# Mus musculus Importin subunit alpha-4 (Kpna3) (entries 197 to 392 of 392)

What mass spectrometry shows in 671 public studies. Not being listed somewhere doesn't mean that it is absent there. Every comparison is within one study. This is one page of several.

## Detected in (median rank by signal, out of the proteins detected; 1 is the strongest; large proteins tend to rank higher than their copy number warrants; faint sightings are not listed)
- hippocampal CA pyramidal cell layer	#1600 of 3800 (1 study)
- subcutaneous white adipose tissue	#2100 of 6100 (3 studies, 1500 to 2500)
- osteoclasts	#1500 of 3400 (1 study)
- granulosa cells	#1500 of 3200 (1 study)
- naive CD8+ T cells	#1800 of 4700 (2 studies, 880 to 2800)
- Hepa 1-6 cells	#2100 of 6100 (2 studies, 2000 to 2100)
- olfactory bulb	#1600 of 3600 (3 studies, 1100 to 1800)
- muscle stem cells	#2000 of 5900 (2 studies, 1900 to 2200)
- inhibitory forebrain neurons	#1600 of 3800 (1 study)
- GT1-7 cells	#1600 of 3700 (1 study)
- liver	#1900 of 5100 (70 studies, middle half 1500 to 2200)
- epididymal white adipose tissue	#2000 of 5500 (4 studies, 1000 to 2600)
- Th17 cells	#1900 of 4600 (2 studies, 1500 to 2300)
- pancreatic cancer cells	#2400 of 7100 (1 study)
- circle of Willis	#1800 of 4000 (1 study)
- LM3 cells	#2100 of 5800 (1 study)
- saliva	#1500 of 2700 (1 study)
- γδT17 cells	#2200 of 6100 (1 study)
- submandibular gland	#1800 of 3900 (1 study)
- thoracic aorta	#2500 of 7900 (1 study)
- bone marrow-derived dendritic cells	#1600 of 3200 (1 study)
- cardiac outflow tract	#2200 of 6200 (1 study)
- lung tumor-derived cells	#1200 of 1800 (1 study)
- MEF cells	#2100 of 5100 (1 study)
- cecum	#1900 of 4200 (1 study)
- preosteoclasts	#2200 of 5600 (1 study)
- intestine	#2600 of 7800 (2 studies, 2200 to 3000)
- aorta	#1800 of 4000 (2 studies, 1700 to 2000)
- gonadal white adipocytes	#2600 of 7600 (1 study)
- dentate gyrus granule cell layer	#1800 of 3700 (1 study)
- colon	#1900 of 3900 (9 studies, middle half 1600 to 2200)
- NCU10K cells	#1800 of 3600 (1 study)
- primary hepatocytes	#2100 of 4900 (2 studies, 1900 to 2300)
- sublingual gland	#1800 of 3900 (1 study)
- oocytes	#1800 of 3700 (3 studies, 1300 to 2100)
- kidney tubules	#2400 of 6100 (2 studies)
- ML-1 cells	#2600 of 7000 (1 study)
- bone marrow-derived macrophages (Mus musculus with Mycobacterium avium)	#1400 of 2100 (1 study)
- glomerular endothelial cells	#1900 of 4000 (1 study)
- kidney glomerulus	#2900 of 8800 (1 study)
- back skin	#1900 of 3600 (1 study)
- podocytes	#2300 of 5500 (2 studies, 1700 to 2900)
- bone marrow neutrophils	#2000 of 4100 (2 studies, 1500 to 2500)
- gastric epithelial cells	#2100 of 4400 (1 study)
- forearm bone	#2500 of 6400 (1 study)
- kidney	#2400 of 5800 (17 studies, middle half 2100 to 3000)
- colon epithelium (Mus musculus with Citrobacter rodentium)	#2500 of 6300 (1 study)
- prostate	#1800 of 3100 (2 studies, 1700 to 1800)
- peritoneal mast cells	#2200 of 4700 (1 study)
- heart infarct border zone	#1700 of 2900 (1 study)
- naive CD4+ T cells	#1800 of 3100 (1 study)
- mixed forebrain culture	#1900 of 3300 (1 study)
- fetal liver HSPCs	#2000 of 3800 (1 study)
- brown adipose tissue	#2300 of 4700 (7 studies, 590 to 3100)
- intestinal crypts	#2000 of 3800 (2 studies, 2000 to 2100)
- hepatocytes	#2400 of 5300 (4 studies, 1300 to 2600)
- spinal cord	#1900 of 3400 (4 studies, 1300 to 2300)
- Hoxb8-derived neutrophils	#2100 of 3900 (1 study)
- ventral tegmental area	#1900 of 3200 (1 study)
- lung fibroblasts	#2900 of 7100 (1 study)
- liver endothelial cells	#2200 of 4100 (1 study)
- cardiomyocytes	#2600 of 5800 (2 studies, 1900 to 3300)
- activated CD4+ T cells	#2300 of 4600 (2 studies, 1700 to 3000)
- oocytes and preimplantation embryos	#1800 of 2600 (1 study)
- B cells	#2700 of 6000 (3 studies, 1000 to 2900)
- Hoxb8-FL cells	#1800 of 2600 (1 study)
- calvaria	#2400 of 4600 (1 study)
- forepaw	#2100 of 3500 (1 study)
- small intestine epithelium	#2300 of 4200 (2 studies, 2200 to 2500)
- lung tumor	#2600 of 5000 (2 studies, 1300 to 3800)
- full-grown oocytes	#2200 of 3800 (2 studies, 1700 to 2700)
- brain endothelial cells	#2500 of 4900 (4 studies, 1900 to 2800)
- peritoneal exudate cells	#2500 of 4700 (1 study)
- bone marrow inflammatory monocytes	#3000 of 6700 (1 study)
- spermatogonia	#2500 of 4600 (1 study)
- reprogrammed hepatocytes	#2300 of 3800 (1 study)
- bone marrow monocytes	#2400 of 4100 (1 study)
- lymph node T cells	#3300 of 7000 (1 study)
- jejunum	#2900 of 5400 (3 studies, 2000 to 3600)
- liver-recruited macrophages	#2700 of 4600 (1 study)
- spinal cord neural stem cells	#2900 of 5400 (1 study)
- forebrain excitatory neurons	#2700 of 4700 (1 study)
- glomerulus	#2700 of 4200 (3 studies, 1700 to 3100)
- MH22a cells	#3300 of 6300 (1 study)
- hippocampal graft (Homo sapiens with Mus musculus)	#3800 of 7600 (1 study)
- LLC cells	#3500 of 5500 (1 study)
- intestinal epithelial cells	#4000 of 7300 (1 study)
- cancer-associated fibroblasts	#3700 of 5500 (1 study)
- glomeruli	#5000 of 9700 (1 study)
- B16 cells	#3800 of 5600 (1 study)
- N9 microglia	#4200 of 6300 (1 study)

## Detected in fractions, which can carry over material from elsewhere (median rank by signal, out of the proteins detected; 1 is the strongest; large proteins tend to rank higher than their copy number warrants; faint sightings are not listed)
- brain, nucleus	#310 of 3100 (1 study)
- C2C12 cells, nucleus	#440 of 5800 (1 study)
- liver, nucleus	#320 of 2800 (1 study)
- brain endothelial cells, extracellular vesicles	#430 of 4900 (1 study)
- skeletal muscle, insoluble fraction	#380 of 1800 (1 study)
- small intestinal epithelial cells, membranes	#730 of 6400 (1 study)
- embryonic stem cells, cytosol	#560 of 3300 (1 study)
- embryonic stem cells, nuclear extract	#570 of 3200 (2 studies, 490 to 650)
- mesothelial cells, cytosol	#680 of 4200 (1 study)
- embryonic stem cells, nucleus	#690 of 4200 (3 studies, 550 to 810)
- small intestinal epithelial cells, cytosol	#760 of 4900 (1 study)
- T-cell blasts, T-cell immunological synaptosomes	#620 of 3300 (1 study)
- embryonic stem cells, chromatin	#680 of 3500 (4 studies, 450 to 990)
- cortical neuron neurites, neurites	#790 of 4500 (1 study)
- gonadal white adipocytes, culture medium	#1000 of 6900 (1 study)
- embryonic fibroblasts, cytoplasm	#550 of 2000 (1 study)
- C2C12 cells, cytoplasm	#1000 of 6900 (1 study)
- mesothelial cells, membranes	#980 of 6000 (1 study)
- skeletal muscle, soluble fraction	#720 of 3100 (1 study)
- embryonic fibroblasts, chromatin gradient fraction 4	#570 of 1900 (1 study)
- stem cells, chromatin	#870 of 4300 (1 study)
- bone marrow, cytoplasm	#1100 of 7300 (1 study)
- heart left ventricle, soluble fraction	#850 of 3800 (1 study)
- brain, pericentric heterochromatin	#750 of 2800 (1 study)
- pluripotent stem cells, chromatin	#1100 of 5600 (1 study)
- astrocytes, culture medium	#860 of 3400 (1 study)
- T-cell blasts, exosomes	#840 of 3100 (1 study)
- hippocampus, cytosol	#1400 of 7800 (1 study)
- cortical neuron soma, soma	#1200 of 5800 (1 study)
- brain microvessels, microvascular fragments	#1600 of 9100 (1 study)
- embryonic fibroblasts, membranes	#1000 of 3700 (1 study)
- hepatic stellate cells, membranes	#1000 of 3900 (1 study)
- heart, membranes	#1200 of 4900 (1 study)
- gastrocnemius muscle, soluble fraction	#1200 of 4300 (1 study)
- cerebral cortex, cytosol	#1700 of 8200 (1 study)
- bone marrow, membranes	#2100 of 8500 (1 study)
- hippocampus, synaptosomes	#1900 of 6600 (2 studies, 1400 to 2300)
- liver, nuclear extract	#2000 of 6500 (1 study)
- cerebral cortex, synaptoneurosomes	#2300 of 8600 (1 study)
- cerebral cortex, synaptosomes	#2300 of 8100 (1 study)
- striatum, synaptosomes	#2200 of 7800 (1 study)

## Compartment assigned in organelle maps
- nucleus	liver

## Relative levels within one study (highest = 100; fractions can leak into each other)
- brain 100, liver 81, kidney 27
- thymus 100, spleen 44, lung 27
- 4-cell embryo 100, late 2-cell embryo 97, morula 96, 8-cell embryo 87, down to MII oocytes 45
- brain nucleus 100, liver nucleus 75, brain pericentric heterochromatin 15, liver pericentric heterochromatin 11
- muscle-tendon junction 100, skeletal muscle 93, tendon 43
- microglia 100, cultured microglia 18, BV-2 cells 11
- skeletal muscle 100, bone marrow 83, brain 82, stomach 73, down to kidney 39
- fractions of 4T1 cells: 2800 g pellet 100, blebbisomes 81, motile vesicles 61, large extracellular vesicles 60, down to small extracellular vesicles 18

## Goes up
- low-quality vs standard-quality feeder layer, medium at 6 h, in conditioned medium of lethally irradiated mouse 3T3-J2 fibroblast feeder cells: 2.3x (n=3)
- LPS + IL-4 stimulation vs naive, in primary B cells from mouse lymph nodes, activated in culture: 2.8x (n=3)
- LPS and IL-4 (24 h) vs naive, in CD19+ B cells sorted from lymph nodes of adult C57BL/6 mice: 2.2x (n=3)
- anti-CD40 (40 h) vs naive, in B cells purified from lymph nodes of adult C57BL/6 mice: 1.7x (n=3)
- anti-CD40 + IL-4 (40 h) vs naive, in B cells purified from lymph nodes of adult C57BL/6 mice: 2.8x (n=3)
- anti-IgM (40 h) vs naive, in B cells purified from lymph nodes of adult C57BL/6 mice: 3.4x (n=3)
- anti-IgM + anti-CD40 (40 h) vs naive, in B cells purified from lymph nodes of adult C57BL/6 mice: 4x (n=3); this study has 2 more such comparisons
- blastocyst vs full-grown oocyte, in blastocysts from C57BL/6J female x PWK/PhJ male mice, cultured in vitro from 8-cell embryos vs full-grown oocytes of C57BL/6J female mice: 2.3x (n=2)
- FOXO inhibitor vs none, both under mTOR inhibitor for 2 days, in single pre-implantation mouse embryos: 1.6x (n=5)
- LPS (10 ng/ml, 24 h) vs untreated, in bone marrow-derived macrophages differentiated in vitro with M-CSF from C57BL/6J mice: 1.7x (n=4)
- CD3/CD28 stimulation for 48 h vs not stimulated, Foxk1 knockout, in CD8+ T cells from wild-type mice: 2.5x (n=4)
- heterozygous Chchd10 mutant knock-in vs wild type, in heart tissue of mice: 1.5x (n=4)
- Alpk3 W1538X mutant (control AAV9) vs wild type, in hearts of adult C57BL/6J mice: 1.6x (n=5)
- unilateral ureteral obstruction vs sham operation, in kidney of adult mice: 7.1x (n=5)
- late 1-cell embryo vs MII oocyte, in mouse oocytes and preimplantation embryos: 1.5x (n=3)
- NPLC0393 vs no NPLC0393, both with CCl4, in liver of male C57BL/6 mice: 1.5x (n=3)
- hepatocyte-specific Atg7 knockout vs control, in cytoplasmic fraction of livers from 3-month-old C57BL/6 mice: 1.5x
- LPS (100 ng/ml, 24 h) vs untrained, in macrophages differentiated in culture from mouse Hoxb8 progenitors with M-CSF: 1.7x (n=4)
- poly(I:C) (10 µg/ml, 24 h) vs untrained, in macrophages differentiated in culture from mouse Hoxb8 progenitors with M-CSF: 1.8x (n=4)
- 24 h activation with anti-CD3/CD28 vs resting, young mice, in naive CD4+ T cells purified from spleens of mice: 2.7x (n=3)
- valinomycin with oleic acid vs valinomycin alone, in mouse NIH-3T3 fibroblasts: 1.9x (n=3)
- 24 h 2D culture of primary hepatocytes vs whole liver, in primary hepatocytes isolated from liver of adult male C57BL/6NTac mice and 2D-cultured vs liver of adult male C57BL/6NTac mice: 2.3x (n=8)
- activated (CD11a-positive) vs control (CD11a-negative) CD4+ T cells, in wild-type mice, in flow-sorted splenic CD4+ T cells from Plasmodium chabaudi-infected mice at day 6 of infection: 2.3x (n=3)
- activated (CD11a-positive) vs control (CD11a-negative) CD4+ T cells, in P2rx7 knockout mice, in flow-sorted splenic CD4+ T cells from Plasmodium chabaudi-infected mice at day 6 of infection: 2.1x (n=3)

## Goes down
- trametinib plus nintedanib (3 days) vs untreated, in secreted proteins in concentrated culture supernatant of mouse 9091 pancreatic cancer cells: 1.9x (n=3)
- trametinib plus nintedanib (7 days) vs untreated, in secreted proteins in concentrated culture supernatant of mouse 9091 pancreatic cancer cells: 2.5x (n=3)
- rapamycin vs no rapamycin, both with anti-IgM + anti-CD40 + IL-4, in primary B cells from mouse lymph nodes, activated in culture: 1.7x (n=3)
- 2i + LIF medium vs serum + LIF medium, in chromatin purified by SPACE from 46C mouse embryonic stem cells: 2.6x (n=2)
- day 4 neutrophils vs day 0 progenitors, control cells, in neutrophils differentiated from mouse Hoxb8 cells for 4 days vs mouse Hoxb8 cell-derived progenitors, before differentiation: 2x (n=3)
- Slc33a1 knockout with empty vector vs Slc33a1 cDNA add-back, in Slc33a1 knockout KPK mouse lung cancer cells: 1.7x (n=3)
- Apc/Smad4 intestinal cancer cachexia vs wild-type littermates, females, in liver of C57BL/6N-background mice: 1.3x (n=2)
- Apc/Smad4 intestinal cancer cachexia vs wild-type littermates, males, in liver of C57BL/6N-background mice: 1.5x (n=2)
- 4F mini-oocytes (day 21) vs in vivo fully grown oocytes, in oocyte-like cells (mini-oocytes) induced in culture from mouse embryonic stem cells vs fully grown oocytes collected from ovaries of mice: 2.9x (n=3)
- valinomycin vs vehicle, in mouse NIH-3T3 fibroblasts: 3.4x (n=3)
- beta-cell Vps41 knockout vs floxed control, in pancreatic islets of female mice: 1.6x (n=3)
- Ube2h conditional knockout (Vav1-Cre) vs wild type, in sorted blood reticulocytes of mice: 1.3x (n=3)

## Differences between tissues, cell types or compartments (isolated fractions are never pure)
- MoVes vs small EVs, in extracellular vesicles from mouse 4T1 breast cancer cells: 3.8x higher (n=3)
- brain capillary fraction vs whole brain lysate, in Mus musculus: 2.1x lower (n=4)
- isolated brain endothelial cells vs full brain tissue, in Mus musculus: 1.9x lower (n=4)
- GFP-positive interneurons vs GFP-negative cells, both sham, in Mus musculus: 3.1x lower (n=6)
- kidney vs brain, in Mus musculus: 3.7x lower (n=2)
- kidney vs brain, in Mus musculus: 1.5x lower (n=2)
- kidney vs liver, ZT4, in Mus musculus nuclear extract: 1.6x lower (n=3)
- kidney vs liver, ZT7, in Mus musculus nuclear extract: 1.6x lower (n=3)
- kidney vs liver, ZT10, in Mus musculus nuclear extract: 1.6x lower (n=3)
- pericentric heterochromatin vs whole nuclei, liver, in Mus musculus liver: 6.7x lower (n=3)
- lung vs liver, ZT7, in Mus musculus nuclear extract: 2.1x lower (n=3)
- lung vs liver, ZT10, in Mus musculus nuclear extract: 2.4x lower (n=3)
- TIS vs parental cell lysate, in Mus musculus T-cell blasts: 1.9x higher (n=3)
- exosomes vs parental cell lysate, in Mus musculus T-cell blasts: 10x higher (n=3)
- tendon vs central muscle, in soleus muscle of mice, dissected into parts: 2.1x lower (n=4)
- tendon vs muscle-tendon junction, in soleus muscle of mice, dissected into parts: 2.4x lower (n=4)
- thymus vs spleen, in Mus musculus: 2x higher (n=3)

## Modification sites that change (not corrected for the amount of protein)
- S56 phosphorylation (O35344): Ybx1 shRNA knockdown vs non-targeting shRNA, in mouse Ba/F3 pro-B cells expressing JAK2 V617F: 1.9x higher (n=4)
- S56 phosphorylation (O35344): high KCl (56 mM, 5 min) vs low KCl (5.6 mM, 5 min), in cultured hippocampal neurons from mouse embryos (DIV21): 1.8x higher (n=4)